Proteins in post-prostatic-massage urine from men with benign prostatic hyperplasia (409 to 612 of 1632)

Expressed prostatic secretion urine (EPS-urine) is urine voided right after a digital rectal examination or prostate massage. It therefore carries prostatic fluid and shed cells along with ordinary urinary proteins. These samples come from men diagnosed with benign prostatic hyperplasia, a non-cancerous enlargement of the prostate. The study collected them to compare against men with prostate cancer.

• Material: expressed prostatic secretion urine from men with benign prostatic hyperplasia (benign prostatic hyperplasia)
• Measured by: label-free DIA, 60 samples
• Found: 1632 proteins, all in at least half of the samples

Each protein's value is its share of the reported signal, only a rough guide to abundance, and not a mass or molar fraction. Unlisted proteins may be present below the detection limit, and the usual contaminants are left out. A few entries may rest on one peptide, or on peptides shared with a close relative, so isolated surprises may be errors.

SERINC5 (Serine incorporator 5): 0.016%, found in 52 of 60; FLNA (Filamin-A): 0.016%; COL1A2 (Collagen alpha-2(I) chain): 0.016%; MST1/MST1L (Hepatocyte growth factor-like protein): 0.016%; PI15 (Peptidase inhibitor 15): 0.016%, found in 58 of 60; HEG1 (Protein HEG homolog 1): 0.016%; YWHAZ (14-3-3 protein zeta/delta): 0.016%; CD33 (Myeloid cell surface antigen CD33): 0.016%, found in 44 of 60; ADGRL1 (Adhesion G protein-coupled receptor L1): 0.016%; GPX3 (Glutathione peroxidase 3): 0.016%; DBI (Acyl-CoA-binding protein): 0.016%, found in 59 of 60; KIAA0319L (Dyslexia-associated protein KIAA0319-like protein): 0.016%, found in 58 of 60.
APOA4 (Apolipoprotein A-IV): 0.016%; PRDX2 (Peroxiredoxin-2): 0.016%; MPO (Myeloperoxidase): 0.016%; FZD7/FZD2 (Frizzled-7): 0.015%, found in 53 of 60; TNC (Tenascin): 0.015%; ADGRL4 (Adhesion G protein-coupled receptor L4): 0.015%, found in 55 of 60; GSTA2 (Glutathione S-transferase A2): 0.015%; NEU1 (Sialidase-1): 0.015%; TSPAN8 (Tetraspanin-8): 0.015%, found in 42 of 60; VSIG4 (V-set and immunoglobulin domain-containing protein 4): 0.015%; COL14A1 (Collagen alpha-1(XIV) chain): 0.015%; FBP2 (Fructose-1,6-bisphosphatase isozyme 2): 0.015%, found in 55 of 60.
KRT19 (Keratin, type I cytoskeletal 19): 0.015%; ALDH2 (Aldehyde dehydrogenase, mitochondrial): 0.015%, found in 57 of 60; PPIA (Peptidyl-prolyl cis-trans isomerase A): 0.015%; ANG (Angiogenin): 0.015%, found in 56 of 60; SERPINF2 (Alpha-2-antiplasmin): 0.015%; ITGB1 (Integrin beta-1): 0.015%; ADAMTSL4 (ADAMTS-like protein 4): 0.015%; EPHA1 (Ephrin type-A receptor 1): 0.015%; SELENBP1 (Methanethiol oxidase): 0.015%; EIF4G3 (Eukaryotic translation initiation factor 4 gamma 3): 0.015%, found in 56 of 60; PTGER3 (Prostaglandin E2 receptor EP3 subtype): 0.015%, found in 57 of 60; SMPDL3B (Acid sphingomyelinase-like phosphodiesterase 3b): 0.015%, found in 57 of 60.
SHISA6 (Protein shisa-6): 0.015%, found in 52 of 60; SERPINA7 (Thyroxine-binding globulin): 0.015%; IGFBP5 (Insulin-like growth factor-binding protein 5): 0.014%; CLEC14A (C-type lectin domain family 14 member A): 0.014%; HGFAC (Hepatocyte growth factor activator serine protease): 0.014%; PROZ (Vitamin K-dependent protein Z): 0.014%; UBE2N/UBE2NL (Ubiquitin-conjugating enzyme E2 N): 0.014%; TNFRSF10C (Tumor necrosis factor receptor superfamily member 10C): 0.014%, found in 59 of 60; PODN (Podocan): 0.014%, found in 56 of 60; SPOCK2 (Testican-2): 0.014%, found in 59 of 60; PRCP (Lysosomal Pro-X carboxypeptidase): 0.014%; CD84 (SLAM family member 5): 0.014%, found in 58 of 60.
ALDOB (Fructose-bisphosphate aldolase B): 0.014%; PSMB6 (Proteasome subunit beta type-6): 0.014%, found in 59 of 60; EPHA7 (Ephrin type-A receptor 7): 0.014%; LCP1 (Plastin-2): 0.014%; SFRP4 (Secreted frizzled-related protein 4): 0.014%, found in 48 of 60; IGFBP3 (Insulin-like growth factor-binding protein 3): 0.014%; MEPE (Matrix extracellular phosphoglycoprotein): 0.014%, found in 57 of 60; BTD (Biotinidase): 0.014%; CD300A (CMRF35-like molecule 8): 0.014%; ATP6AP2 (Renin receptor): 0.014%, found in 59 of 60; NECTIN4 (Nectin-4): 0.013%; IGFLR1 (IGF-like family receptor 1): 0.013%.
CDH6 (Cadherin-6): 0.013%; GNAI2 (Guanine nucleotide-binding protein G(i) subunit alpha-2): 0.013%, found in 57 of 60; FZD8 (Frizzled-8): 0.013%, found in 53 of 60; PCDH1 (Protocadherin-1): 0.013%, found in 59 of 60; CHMP2B (Charged multivesicular body protein 2b): 0.013%, found in 59 of 60; IL1RAP (Interleukin-1 receptor accessory protein): 0.013%; CRYM (Ketimine reductase mu-crystallin): 0.013%; CD209 (CD209 antigen): 0.013%, found in 59 of 60; VPS4A (Vacuolar protein sorting-associated protein 4A): 0.013%, found in 59 of 60; GLG1 (Golgi apparatus protein 1): 0.013%; CUTA (Protein CutA): 0.013%, found in 56 of 60; LYPD3 (Ly6/PLAUR domain-containing protein 3): 0.013%.
PCBP1 (Poly(rC)-binding protein 1): 0.013%; CYSTM1 (Cysteine-rich and transmembrane domain-containing protein 1): 0.013%, found in 52 of 60; SDC2 (Syndecan-2): 0.013%, found in 46 of 60; ANXA11 (Annexin A11): 0.013%; BST1 (ADP-ribosyl cyclase/cyclic ADP-ribose hydrolase 2): 0.013%, found in 54 of 60; PCOLCE (Procollagen C-endopeptidase enhancer 1): 0.013%; FLNC (Filamin-C): 0.013%; SIRPB1 (Signal-regulatory protein beta-1): 0.013%; SORT1 (Sortilin): 0.013%, found in 58 of 60; FAH (Fumarylacetoacetase): 0.013%; HEXB (Beta-hexosaminidase subunit beta): 0.013%; A2M (Alpha-2-macroglobulin): 0.012%.
IGF2 (Insulin-like growth factor 2): 0.012%; GUSB (Beta-glucuronidase): 0.012%; ENPEP (Glutamyl aminopeptidase): 0.012%; PSCA (Prostate stem cell antigen): 0.012%, found in 50 of 60; PLSCR1 (Phospholipid scramblase 1): 0.012%; RHOA (Transforming protein RhoA): 0.012%; COL18A1 (Collagen alpha-1(XVIII) chain): 0.012%; S100A9 (Protein S100-A9): 0.012%, found in 56 of 60; ANGPTL2 (Angiopoietin-related protein 2): 0.012%; CHMP1A (Charged multivesicular body protein 1a): 0.012%; CFHR2 (Complement factor H-related protein 2): 0.012%; SERPINF1 (Pigment epithelium-derived factor): 0.012%.
ACAN (Aggrecan core protein): 0.012%; NEGR1 (Neuronal growth regulator 1): 0.012%; CRISP3 (Cysteine-rich secretory protein 3): 0.012%, found in 56 of 60; FKBP1A (Peptidyl-prolyl cis-trans isomerase FKBP1A): 0.012%, found in 48 of 60; CEACAM8 (Cell adhesion molecule CEACAM8): 0.012%, found in 59 of 60; AQP2 (Aquaporin-2): 0.012%, found in 58 of 60; CD5L (CD5 antigen-like): 0.012%, found in 59 of 60; AKR1A1 (Aldo-keto reductase family 1 member A1): 0.012%; CFHR1 (Complement factor H-related protein 1): 0.012%; GP6 (Platelet glycoprotein VI): 0.012%; YWHAE (14-3-3 protein epsilon): 0.012%; CSTB (Cystatin-B): 0.012%.
RAB3D (Ras-related protein Rab-3D): 0.012%, found in 59 of 60; SELENOP (Selenoprotein P): 0.012%, found in 53 of 60; RNASET2 (Ribonuclease T2): 0.012%; ALDOA (Fructose-bisphosphate aldolase A): 0.011%; EPDR1 (Mammalian ependymin-related protein 1): 0.011%, found in 59 of 60; NQO2 (Ribosyldihydronicotinamide dehydrogenase [quinone]): 0.011%, found in 56 of 60; BROX (BRO1 domain-containing protein BROX): 0.011%; GFRA1 (GDNF family receptor alpha-1): 0.011%; PDGFRA (Platelet-derived growth factor receptor alpha): 0.011%, found in 56 of 60; RAB27B (Ras-related protein Rab-27B): 0.011%, found in 52 of 60; MAL2 (Protein MAL2): 0.011%; PFN1 (Profilin-1): 0.011%.
CDHR2 (Cadherin-related family member 2): 0.011%; LUM (Lumican): 0.011%; PDGFRB (Platelet-derived growth factor receptor beta): 0.011%; ASGR1 (Asialoglycoprotein receptor 1): 0.011%, found in 57 of 60; ST6GAL2 (Beta-galactoside alpha-2,6-sialyltransferase 2): 0.011%, found in 56 of 60; PRG2 (Bone marrow proteoglycan): 0.011%, found in 56 of 60; APOC2 (Apolipoprotein C-II): 0.011%, found in 54 of 60; YWHAB (14-3-3 protein beta/alpha): 0.011%; PDCD6IP (Programmed cell death 6-interacting protein): 0.011%; GSTP1 (Glutathione S-transferase P): 0.011%; MMP7 (Matrilysin): 0.011%; VPS37C (Vacuolar protein sorting-associated protein 37C): 0.011%.
PTPRD (Receptor-type tyrosine-protein phosphatase delta): 0.011%; MARCKSL1 (MARCKS-related protein): 0.011%, found in 59 of 60; NTM (Neurotrimin): 0.011%, found in 58 of 60; NUCB1 (Nucleobindin-1): 0.011%; PHGDH (D-3-phosphoglycerate dehydrogenase): 0.011%; IGHV4-59/IGHV4-34 (Immunoglobulin heavy variable 4-59): 0.011%, found in 56 of 60; YWHAQ (14-3-3 protein theta): 0.011%; COL15A1 (Collagen alpha-1(XV) chain): 0.011%; LITAF (Lipopolysaccharide-induced tumor necrosis factor-alpha factor): 0.011%, found in 51 of 60; UGDH (UDP-glucose 6-dehydrogenase): 0.011%, found in 51 of 60; TNFRSF1B (Tumor necrosis factor receptor superfamily member 1B): 0.011%; HLA-C (HLA class I histocompatibility antigen, C alpha chain): 0.011%.
LTBP1 (Latent-transforming growth factor beta-binding protein 1): 0.011%; SDC1 (Syndecan-1): 0.01%; CTSA (Lysosomal protective protein): 0.01%; CHMP4B (Charged multivesicular body protein 4b): 0.01%, found in 59 of 60; MEGF8 (Multiple epidermal growth factor-like domains protein 8): 0.01%, found in 59 of 60; LYPD2 (Ly6/PLAUR domain-containing protein 2): 0.01%; PLA2G15 (Lysosomal phospholipase A and acyltransferase): 0.01%; OPCML (Opioid-binding protein/cell adhesion molecule): 0.01%; CD58 (Lymphocyte function-associated antigen 3): 0.01%, found in 57 of 60; FUCA2 (Plasma alpha-L-fucosidase): 0.01%; RAB27A (Ras-related protein Rab-27A): 0.01%, found in 59 of 60; IL6ST (Interleukin-6 receptor subunit beta): 0.01%.
C9 (Complement component C9): 0.01%; SFN (14-3-3 protein sigma): 0.01%, found in 59 of 60; LGALS3 (Galectin-3): 0.01%; NME1 (Nucleoside diphosphate kinase A): 0.01%; CNTN1 (Contactin-1): 0.01%; MPST (3-mercaptopyruvate sulfurtransferase): 0.01%, found in 58 of 60; CRISPLD2 (Cysteine-rich secretory protein LCCL domain-containing 2): 0.01%, found in 54 of 60; SLIT3 (Slit homolog 3 protein): 0.01%, found in 50 of 60; FSTL1 (Follistatin-related protein 1): 0.01%; SPINT1 (Kunitz-type protease inhibitor 1): 0.0099%; MYL6 (Myosin light polypeptide 6): 0.0099%; PPIB (Peptidyl-prolyl cis-trans isomerase B): 0.0098%, found in 59 of 60.
SEMA5A (Semaphorin-5A): 0.0098%, found in 54 of 60; ADAMTS2 (A disintegrin and metalloproteinase with thrombospondin motifs 2): 0.0098%, found in 56 of 60; PSMA4 (Proteasome subunit alpha type-4): 0.0097%, found in 55 of 60; GAPDH (Glyceraldehyde-3-phosphate dehydrogenase): 0.0097%; PDIA3 (Protein disulfide-isomerase A3): 0.0097%, found in 59 of 60; TUBB (Tubulin beta chain): 0.0097%, found in 57 of 60; MATN4 (Matrilin-4): 0.0097%, found in 57 of 60; H2AC4/H2AC25/H2AC6 (Histone H2A type 1-B/E): 0.0095%, found in 59 of 60; NHERF1 (Na(+)/H(+) exchange regulatory cofactor NHE-RF1): 0.0095%; GHITM (Growth hormone-inducible transmembrane protein): 0.0095%, found in 51 of 60; AGT (Angiotensinogen): 0.0095%; CFH (Complement factor H): 0.0095%.
AGA (N(4)-(beta-N-acetylglucosaminyl)-L-asparaginase): 0.0094%, found in 59 of 60; EFCAB14 (EF-hand calcium-binding domain-containing protein 14): 0.0094%, found in 59 of 60; SERPINI1 (Neuroserpin): 0.0094%; BSG (Basigin): 0.0094%; CD63 (CD63 antigen): 0.0094%, found in 52 of 60; RNASE4 (Ribonuclease 4): 0.0094%; OLFM4 (Olfactomedin-4): 0.0093%; GLB1 (Beta-galactosidase): 0.0093%; EPHB3 (Ephrin type-B receptor 3): 0.0093%, found in 58 of 60; BTG3 (Protein BTG3): 0.0092%, found in 54 of 60; ZFPL1 (Zinc finger protein-like 1): 0.0092%, found in 51 of 60; RABL3 (Rab-like protein 3): 0.0092%, found in 39 of 60.
CNP (2',3'-cyclic-nucleotide 3'-phosphodiesterase): 0.0091%; POMC (Pro-opiomelanocortin): 0.0091%, found in 51 of 60; CDH15 (Cadherin-15): 0.0091%, found in 59 of 60; FMOD (Fibromodulin): 0.0091%, found in 59 of 60; TUBB4B (Tubulin beta-4B chain): 0.0091%; THSD4 (Thrombospondin type-1 domain-containing protein 4): 0.0091%, found in 57 of 60; FDX1 (Adrenodoxin, mitochondrial): 0.0091%, found in 58 of 60; VEGFA (Vascular endothelial growth factor A, long form): 0.0091%, found in 57 of 60; EPHB6 (Ephrin type-B receptor 6): 0.009%; RNF167 (E3 ubiquitin-protein ligase RNF167): 0.009%; KLK11 (Kallikrein-11): 0.009%, found in 45 of 60; LAMB2 (Laminin subunit beta-2): 0.009%.